SIR (Assimilatory sulfite reductase (ferredoxin), chloroplastic), Arabidopsis thaliana

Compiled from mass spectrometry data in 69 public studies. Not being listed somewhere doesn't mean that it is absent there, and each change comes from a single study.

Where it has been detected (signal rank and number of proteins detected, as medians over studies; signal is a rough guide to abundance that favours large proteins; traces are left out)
  whole plant  no. 190 of 4800 (4 studies, 100 to 960)
  root  no. 260 of 5700 (6 studies, 140 to 450)
  cell suspension culture  no. 300 of 4800 (1 study)
  seedling (Arabidopsis thaliana with Actinacidiphila cocklensis)  no. 230 of 2400 (1 study)
  seedling  no. 310 of 3900 (20 studies, middle half 230 to 500)
  seedling (Arabidopsis thaliana with Actinacidiphila bryophytorum)  no. 270 of 2400 (1 study)
  shoot  no. 380 of 4400 (5 studies, 140 to 620)
  cultured cells  no. 340 of 3500 (3 studies, 200 to 810)
  leaf epidermis (Arabidopsis thaliana with Fusarium graminearum)  no. 350 of 3600 (1 study)
  rosette  no. 310 of 2500 (5 studies, 130 to 620)
  leaf epidermis  no. 400 of 3700 (1 study)
  leaf  no. 350 of 2300 (16 studies, middle half 230 to 430)
  mature pollen  no. 690 of 3700 (1 study)
  seed  no. 970 of 4600 (2 studies, 520 to 1400)
  dry seed  no. 1100 of 2800 (1 study)
  embryo  no. 1000 of 1900 (1 study)

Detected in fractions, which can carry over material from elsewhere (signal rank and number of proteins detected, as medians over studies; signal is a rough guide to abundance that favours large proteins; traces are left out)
  leaf, chloroplasts  no. 87 of 1400 (1 study)
  hypocotyl, cytosol  no. 160 of 2900 (1 study)
  leaf, soluble fraction  no. 170 of 2000 (2 studies, 71 to 260)
  leaf, ammonium sulfate fraction  no. 210 of 1300 (1 study)
  cotyledon, soluble fraction  no. 280 of 1800 (1 study)
  leaf, apoplastic fluid  no. 250 of 1300 (1 study)
  cell suspension culture, soluble fraction  no. 640 of 6000 (1 study)
  leaf apoplast, apoplastic fluid  no. 380 of 1800 (1 study)
  leaf apoplast, apoplastic fluid (Arabidopsis thaliana with Albugo candida)  no. 460 of 2000 (1 study)
  leaf apoplast, apoplastic fluid (Arabidopsis thaliana with Albugo laibachii)  no. 490 of 2000 (1 study)
  seed, monosomes  no. 1900 of 6300 (1 study)

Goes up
  roots of 11-day-old Arabidopsis thaliana seedlings | 10 mM KNO3 vs 1 mM KNO3, in Col-0 wild type | 1.7-fold (n=4)
  seedlings of Arabidopsis thaliana Col-0 | clpc1 mutant vs wild type | 1.6-fold (n=3)
  whole seedlings of Arabidopsis thaliana Col-0 grown 3 days in the dark | 48 h white light vs 0 h (etiolated) | 1.6-fold (n=3)
  whole seedlings of Arabidopsis thaliana Col-0 grown 3 days in the dark | 72 h white light vs 0 h (etiolated) | 1.7-fold (n=3)
  whole seedlings of Arabidopsis thaliana Col-0 grown 3 days in the dark | 96 h white light vs 0 h (etiolated) | 1.7-fold (n=3)

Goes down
  Arabidopsis thaliana suspension cell cultures | phosphate vs phosphate-starved | 1.8-fold (n=4)
  Arabidopsis thaliana suspension cell cultures | phosphate vs phosphite | 1.6-fold (n=4)
  rosette leaves of hydroponically grown Arabidopsis thaliana Col-0 plants | iron deficiency vs control | 6.1-fold (n=4)
  rosette leaves of hydroponically grown Arabidopsis thaliana Col-0 plants | simultaneous copper and iron deficiency vs control | 5.4-fold (n=4)
  seedlings of Arabidopsis thaliana Col-0 | 150 mM NaCl for 2 days vs untreated, in Col-0 | 2-fold (n=3)
  Arabidopsis thaliana plants | nitrogen starvation vs control with nitrogen, in atg5 knockout | 1.5-fold (n=4)
  Arabidopsis thaliana plants | nitrogen starvation vs control with nitrogen, in atg7 knockout | 1.8-fold (n=4)

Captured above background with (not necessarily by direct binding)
  anti-GFP pull-downs of granule-enriched lysate from Arabidopsis thaliana seedlings grown in liquid culture at room temperature | GAPCP1-GFP pull-down vs GFP alone | quantified only in GAPCP1-GFP (n=4)
  streptavidin pull-downs of biotinylated proteins from Arabidopsis thaliana seedlings | Turbo-FMT pull-down vs Turbo-YFP pull-down | 5.2-fold (n=2)